Title: Xenopus tropicalis Ubiquitin carboxyl-terminal hydrolase (uchl3)

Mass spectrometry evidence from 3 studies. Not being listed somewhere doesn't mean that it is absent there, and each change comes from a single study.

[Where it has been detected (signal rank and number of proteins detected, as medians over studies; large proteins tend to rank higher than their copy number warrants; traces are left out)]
  embryo [rank 540 of 1900 (1 study)]
  toe tip [rank 740 of 2300 (1 study)]
  toe tip with claw [rank 770 of 2100 (1 study)]
  back skin [rank 1100 of 2100 (1 study)]

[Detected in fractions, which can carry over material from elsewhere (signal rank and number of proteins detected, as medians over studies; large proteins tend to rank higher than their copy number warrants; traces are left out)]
  skin, stratum corneum [rank 330 of 1200 (1 study)]

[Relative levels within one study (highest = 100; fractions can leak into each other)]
  toe tip with claw 100, toe tip 96, back skin 45

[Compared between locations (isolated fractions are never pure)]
  clawless outer toe tips vs back skin, in Xenopus tropicalis: 2.1x higher (n=3)
  clawed inner toe tips vs back skin, in Xenopus tropicalis: 2.1x higher (n=3)